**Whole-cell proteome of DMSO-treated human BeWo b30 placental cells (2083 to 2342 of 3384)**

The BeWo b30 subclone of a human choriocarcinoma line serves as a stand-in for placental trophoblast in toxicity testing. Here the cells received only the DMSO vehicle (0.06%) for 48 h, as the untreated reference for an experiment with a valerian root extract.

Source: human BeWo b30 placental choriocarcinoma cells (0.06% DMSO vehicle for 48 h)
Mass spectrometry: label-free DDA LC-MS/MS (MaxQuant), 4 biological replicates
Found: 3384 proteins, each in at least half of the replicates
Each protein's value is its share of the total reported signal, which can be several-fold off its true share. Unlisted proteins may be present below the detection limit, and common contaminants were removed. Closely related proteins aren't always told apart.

| rank | symbol | amount (ppm) | detected in |
| --- | --- | --- | --- |
| 2083 | UIMC1 | 21 | 4/4 |
| 2084 | PSMD6 | 21 | 4/4 |
| 2085 | CSTF1 | 21 | 4/4 |
| 2086 | ATG5 | 21 | 4/4 |
| 2087 | TIMM8B | 21 | 4/4 |
| 2088 | RRP1B | 21 | 4/4 |
| 2089 | RPS27 | 21 | 4/4 |
| 2090 | CCDC137 | 21 | 4/4 |
| 2091 | SSNA1 | 21 | 4/4 |
| 2092 | HLA-G | 21 | 2/4 |
| 2093 | ZBTB8OS | 21 | 4/4 |
| 2094 | IST1 | 21 | 4/4 |
| 2095 | CAAP1 | 21 | 4/4 |
| 2096 | BOLA1 | 21 | 4/4 |
| 2097 | FLYWCH2 | 21 | 4/4 |
| 2098 | GLG1 | 21 | 4/4 |
| 2099 | HGH1 | 21 | 4/4 |
| 2100 | MT-ATP8 | 21 | 4/4 |
| 2101 | CYCS | 21 | 4/4 |
| 2102 | NIPBL | 21 | 4/4 |
| 2103 | FYB1 | 21 | 4/4 |
| 2104 | ATP2A2 | 21 | 4/4 |
| 2105 | MYO18B | 21 | 2/4 |
| 2106 | NCOA5 | 21 | 4/4 |
| 2107 | TPM2 | 21 | 4/4 |
| 2108 | SGF29 | 21 | 4/4 |
| 2109 | SLC4A2 | 21 | 4/4 |
| 2110 | KPNA6 | 21 | 4/4 |
| 2111 | SEPTIN6 | 21 | 4/4 |
| 2112 | SUPT6H | 21 | 4/4 |
| 2113 | AHNAK2 | 21 | 4/4 |
| 2114 | CARS1 | 21 | 4/4 |
| 2115 | BAG1 | 21 | 4/4 |
| 2116 | SALL4 | 21 | 4/4 |
| 2117 | ZNG1A | 20 | 4/4 |
| 2118 | STX16 | 20 | 4/4 |
| 2119 | GCFC2 | 20 | 2/4 |
| 2120 | DAP3 | 20 | 4/4 |
| 2121 | GSPT1 | 20 | 4/4 |
| 2122 | COL6A3 | 20 | 4/4 |
| 2123 | PHIP | 20 | 4/4 |
| 2124 | SVIL | 20 | 4/4 |
| 2125 | PBK | 20 | 4/4 |
| 2126 | DCPS | 20 | 4/4 |
| 2127 | PSMD8 | 20 | 4/4 |
| 2128 | HCCS | 20 | 4/4 |
| 2129 | ALDH6A1 | 20 | 4/4 |
| 2130 | GNB2 | 20 | 4/4 |
| 2131 | ILKAP | 20 | 4/4 |
| 2132 | WDR70 | 20 | 4/4 |
| 2133 | PPP1R8 | 20 | 4/4 |
| 2134 | GNL3 | 20 | 4/4 |
| 2135 | SRPRB | 20 | 4/4 |
| 2136 | EIF3E | 20 | 4/4 |
| 2137 | NELFCD | 20 | 4/4 |
| 2138 | NKAP | 20 | 4/4 |
| 2139 | DDX18 | 20 | 4/4 |
| 2140 | RSF1 | 20 | 4/4 |
| 2141 | ZNF512B | 20 | 4/4 |
| 2142 | USF1 | 20 | 4/4 |
| 2143 | DNPEP | 20 | 4/4 |
| 2144 | WDR33 | 20 | 4/4 |
| 2145 | E2F4 | 20 | 4/4 |
| 2146 | CAB39L | 20 | 4/4 |
| 2147 | CHD1 | 20 | 4/4 |
| 2148 | MRPS27 | 20 | 4/4 |
| 2149 | NDUFB11 | 20 | 4/4 |
| 2150 | SCN9A | 20 | 3/4 |
| 2151 | PDRG1 | 20 | 4/4 |
| 2152 | NDUFA12 | 20 | 4/4 |
| 2153 | UPF1 | 20 | 4/4 |
| 2154 | RABGAP1 | 20 | 4/4 |
| 2155 | CMBL | 20 | 4/4 |
| 2156 | HBS1L | 20 | 4/4 |
| 2157 | NHSL1 | 20 | 4/4 |
| 2158 | UBE2E1 | 19 | 4/4 |
| 2159 | PLD3 | 19 | 4/4 |
| 2160 | GOPC | 19 | 4/4 |
| 2161 | P3H2 | 19 | 4/4 |
| 2162 | RPL14 | 19 | 4/4 |
| 2163 | MED21 | 19 | 4/4 |
| 2164 | DDX6 | 19 | 4/4 |
| 2165 | DNAAF2 | 19 | 4/4 |
| 2166 | RRP8 | 19 | 4/4 |
| 2167 | NCAPD2 | 19 | 4/4 |
| 2168 | RBBP8NL | 19 | 4/4 |
| 2169 | THOC7 | 19 | 4/4 |
| 2170 | EIPR1 | 19 | 4/4 |
| 2171 | AFTPH | 19 | 4/4 |
| 2172 | GMNN | 19 | 4/4 |
| 2173 | UQCRQ | 19 | 4/4 |
| 2174 | EIF2B3 | 19 | 2/4 |
| 2175 | ARHGEF7 | 19 | 4/4 |
| 2176 | MORC3 | 19 | 4/4 |
| 2177 | MRPL9 | 19 | 4/4 |
| 2178 | ANKRD30A | 19 | 4/4 |
| 2179 | ADSL | 19 | 4/4 |
| 2180 | UBA5 | 19 | 4/4 |
| 2181 | CPD | 19 | 4/4 |
| 2182 | AFG3L2 | 19 | 4/4 |
| 2183 | GEMIN2 | 19 | 4/4 |
| 2184 | RMDN3 | 19 | 4/4 |
| 2185 | COPG1 | 19 | 4/4 |
| 2186 | MTHFD1L | 19 | 4/4 |
| 2187 | RNF126 | 19 | 4/4 |
| 2188 | ZC3H13 | 19 | 4/4 |
| 2189 | PITRM1 | 19 | 4/4 |
| 2190 | SDF2 | 19 | 4/4 |
| 2191 | COMMD2 | 19 | 4/4 |
| 2192 | EIF2A | 19 | 4/4 |
| 2193 | RING1 | 19 | 4/4 |
| 2194 | OTUD6B | 19 | 4/4 |
| 2195 | GOLGA7 | 19 | 4/4 |
| 2196 | ZNF185 | 19 | 4/4 |
| 2197 | TIPIN | 19 | 4/4 |
| 2198 | CASP3 | 19 | 4/4 |
| 2199 | DIP2B | 19 | 4/4 |
| 2200 | SIN3B | 19 | 4/4 |
| 2201 | SP1 | 19 | 4/4 |
| 2202 | FOXJ3 | 19 | 4/4 |
| 2203 | SMARCA2 | 19 | 4/4 |
| 2204 | TRAFD1 | 19 | 4/4 |
| 2205 | EXOSC8 | 19 | 4/4 |
| 2206 | DNPH1 | 19 | 4/4 |
| 2207 | C19orf25 | 19 | 4/4 |
| 2208 | ISM2 | 19 | 4/4 |
| 2209 | CBL | 19 | 4/4 |
| 2210 | RPS15A | 19 | 4/4 |
| 2211 | DDX19A | 18 | 4/4 |
| 2212 | PDIA5 | 18 | 4/4 |
| 2213 | FBXO30 | 18 | 4/4 |
| 2214 | RPS16 | 18 | 4/4 |
| 2215 | ZBTB7B | 18 | 4/4 |
| 2216 | WBP4 | 18 | 4/4 |
| 2217 | POMP | 18 | 4/4 |
| 2218 | MINPP1 | 18 | 4/4 |
| 2219 | MAX | 18 | 4/4 |
| 2220 | BOLA3 | 18 | 3/4 |
| 2221 | VLDLR | 18 | 4/4 |
| 2222 | CHTOP | 18 | 4/4 |
| 2223 | HDHD3 | 18 | 4/4 |
| 2224 | PAPSS1 | 18 | 4/4 |
| 2225 | SNX1 | 18 | 4/4 |
| 2226 | RPRD1A | 18 | 4/4 |
| 2227 | WAC | 18 | 4/4 |
| 2228 | TPP2 | 18 | 3/4 |
| 2229 | TPBG | 18 | 4/4 |
| 2230 | POLR2A | 18 | 4/4 |
| 2231 | UTP3 | 18 | 4/4 |
| 2232 | PTGR2 | 18 | 4/4 |
| 2233 | FOXO4 | 18 | 4/4 |
| 2234 | GNG2 | 18 | 3/4 |
| 2235 | DDX23 | 18 | 4/4 |
| 2236 | EHD4 | 18 | 4/4 |
| 2237 | NECAP1 | 18 | 4/4 |
| 2238 | PDZD11 | 18 | 4/4 |
| 2239 | EGFR | 18 | 4/4 |
| 2240 | TBC1D13 | 18 | 4/4 |
| 2241 | SCAMP3 | 18 | 4/4 |
| 2242 | CLDN6 | 18 | 3/4 |
| 2243 | ZNF281 | 18 | 4/4 |
| 2244 | PDS5A | 17 | 4/4 |
| 2245 | NRDC | 17 | 4/4 |
| 2246 | PLOD3 | 17 | 3/4 |
| 2247 | PURB | 17 | 3/4 |
| 2248 | BAD | 17 | 4/4 |
| 2249 | PTK2 | 17 | 4/4 |
| 2250 | AKAP13 | 17 | 4/4 |
| 2251 | GTF3C3 | 17 | 4/4 |
| 2252 | ARHGAP18 | 17 | 4/4 |
| 2253 | RAB6A | 17 | 4/4 |
| 2254 | GABARAPL2 | 17 | 4/4 |
| 2255 | GNL2 | 17 | 4/4 |
| 2256 | USP36 | 17 | 4/4 |
| 2257 | EPB41L1 | 17 | 4/4 |
| 2258 | C1orf122 | 17 | 4/4 |
| 2259 | GPALPP1 | 17 | 4/4 |
| 2260 | ZGPAT | 17 | 4/4 |
| 2261 | PUS1 | 17 | 4/4 |
| 2262 | CHCHD2 | 17 | 3/4 |
| 2263 | AP3S1 | 17 | 4/4 |
| 2264 | GLYR1 | 17 | 4/4 |
| 2265 | PARD3 | 17 | 4/4 |
| 2266 | PGK2 | 17 | 3/4 |
| 2267 | NBPF8 | 17 | 4/4 |
| 2268 | EPB41 | 17 | 4/4 |
| 2269 | FAM120A | 17 | 4/4 |
| 2270 | NEK9 | 17 | 4/4 |
| 2271 | SYMPK | 17 | 4/4 |
| 2272 | NKRF | 17 | 4/4 |
| 2273 | GDI1 | 17 | 4/4 |
| 2274 | FECH | 17 | 4/4 |
| 2275 | MAP1S | 17 | 4/4 |
| 2276 | ZFAND1 | 17 | 4/4 |
| 2277 | NIPSNAP2 | 17 | 4/4 |
| 2278 | TSN | 17 | 4/4 |
| 2279 | MAP2K2 | 17 | 4/4 |
| 2280 | LGALS3BP | 17 | 4/4 |
| 2281 | SRP68 | 17 | 4/4 |
| 2282 | RBM24 | 17 | 4/4 |
| 2283 | BCL10 | 17 | 4/4 |
| 2284 | BRD8 | 17 | 4/4 |
| 2285 | FAHD1 | 17 | 4/4 |
| 2286 | SNRPN | 17 | 4/4 |
| 2287 | SNRNP27 | 17 | 4/4 |
| 2288 | NT5C | 17 | 4/4 |
| 2289 | COMMD6 | 16 | 4/4 |
| 2290 | APLP2 | 16 | 4/4 |
| 2291 | CUX1 | 16 | 4/4 |
| 2292 | CORO1B | 16 | 4/4 |
| 2293 | AAGAB | 16 | 4/4 |
| 2294 | BPGM | 16 | 4/4 |
| 2295 | IRF2BP2 | 16 | 4/4 |
| 2296 | CAMSAP1 | 16 | 4/4 |
| 2297 | DCTD | 16 | 4/4 |
| 2298 | ATP6AP1 | 16 | 4/4 |
| 2299 | DNTTIP1 | 16 | 4/4 |
| 2300 | TRIM71 | 16 | 4/4 |
| 2301 | NDUFB7 | 16 | 4/4 |
| 2302 | UBE2V2 | 16 | 4/4 |
| 2303 | ARPC2 | 16 | 4/4 |
| 2304 | CRLF3 | 16 | 4/4 |
| 2305 | PUM2 | 16 | 4/4 |
| 2306 | PRPF18 | 16 | 4/4 |
| 2307 | MBNL3 | 16 | 4/4 |
| 2308 | SNF8 | 16 | 4/4 |
| 2309 | DUSP12 | 16 | 4/4 |
| 2310 | PHC1 | 16 | 4/4 |
| 2311 | MMP14 | 16 | 4/4 |
| 2312 | POLR2H | 16 | 4/4 |
| 2313 | IGF2BP2 | 16 | 4/4 |
| 2314 | MEA1 | 16 | 4/4 |
| 2315 | SCAMP2 | 16 | 4/4 |
| 2316 | PREP | 16 | 4/4 |
| 2317 | KLC4 | 16 | 4/4 |
| 2318 | MRPL39 | 16 | 4/4 |
| 2319 | TMED1 | 16 | 4/4 |
| 2320 | ATP6V1B2 | 16 | 4/4 |
| 2321 | SMARCAD1 | 16 | 4/4 |
| 2322 | BSDC1 | 16 | 4/4 |
| 2323 | COMMD9 | 16 | 4/4 |
| 2324 | PHACTR4 | 16 | 4/4 |
| 2325 | RPL19 | 16 | 4/4 |
| 2326 | BUD31 | 16 | 4/4 |
| 2327 | ZGRF1 | 16 | 4/4 |
| 2328 | HPF1 | 16 | 4/4 |
| 2329 | CASP6 | 16 | 3/4 |
| 2330 | CFL2 | 16 | 4/4 |
| 2331 | POLR2M | 16 | 4/4 |
| 2332 | CXADR | 16 | 4/4 |
| 2333 | NID1 | 16 | 4/4 |
| 2334 | EMC8 | 16 | 4/4 |
| 2335 | MAP2K1 | 16 | 4/4 |
| 2336 | CEP290 | 16 | 4/4 |
| 2337 | TBL1XR1 | 16 | 4/4 |
| 2338 | PLEKHG3 | 15 | 4/4 |
| 2339 | NFYA | 15 | 4/4 |
| 2340 | KLC2 | 15 | 4/4 |
| 2341 | TSSC4 | 15 | 4/4 |
| 2342 | MRPS9 | 15 | 4/4 |